## BLVRA, Biliverdin reductase A in Sus scrofa [A0A287BM94]

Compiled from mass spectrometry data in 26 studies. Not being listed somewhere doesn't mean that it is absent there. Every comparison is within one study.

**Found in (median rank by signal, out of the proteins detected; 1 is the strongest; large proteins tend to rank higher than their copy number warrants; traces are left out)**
- pituitary gland [#590 of 6400 (1 study)]
- kidney [#730 of 3300 (1 study)]
- caudate nucleus [#950 of 5100 (1 study)]
- cerebral cortex [#930 of 4600 (1 study)]
- lung [#1000 of 4600 (1 study)]
- granulosa cells [#970 of 3700 (2 studies, 840 to 1100)]
- lung [#1100 of 4200 (2 studies, 940 to 1200)]
- endometrium [#1200 of 5100 (1 study)]
- small intestine submucosa [#720 of 1300 (1 study)]
- skeletal muscle [#1200 of 3000 (1 study)]
- lung lower lobe [#1200 of 3200 (1 study)]
- lung upper lobe [#1200 of 2900 (1 study)]
- pancreatic ductal organoids [#2100 of 8300 (1 study)]
- distal colon [#1300 of 3200 (1 study)]
- liver [#1500 of 3700 (2 studies, 1200 to 1800)]
- right atrium [#1900 of 5200 (1 study)]
- left atrium [#2000 of 5200 (1 study)]
- peripheral blood mononuclear cells [#1500 of 2800 (1 study)]
- right ventricle [#2000 of 5000 (1 study)]
- left ventricle [#2000 of 5000 (1 study)]
- artery [#1400 of 2100 (1 study)]
- airway leukocytes [#1500 of 2400 (1 study)]
- longissimus dorsi muscle [#2300 of 5100 (1 study)]
- duodenum [#2100 of 3500 (1 study)]
- pancreas [#2900 of 6500 (2 studies, 2800 to 2900)]
- heart left ventricle [#2200 of 3500 (1 study)]
- anterior pituitary cells [#4000 of 6400 (1 study)]

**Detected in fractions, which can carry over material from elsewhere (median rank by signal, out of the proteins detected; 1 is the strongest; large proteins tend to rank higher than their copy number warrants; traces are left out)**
- kidney, cytosol [#270 of 1600 (1 study)]
- liver, cytosol [#320 of 1300 (1 study)]

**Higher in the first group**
- 6 months vs 0 months old, large-body Lijiang pigs, in longissimus dorsi muscle of large-body Lijiang pigs: 1.6-fold (n=3)
- 6 months vs 0 months old, small-body Lijiang pigs, in longissimus dorsi muscle of small-body Lijiang pigs: 1.7-fold (n=3)

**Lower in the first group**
- PEDV infection vs uninfected control, in jejunum of 7-day-old piglets: 1.8-fold (n=7)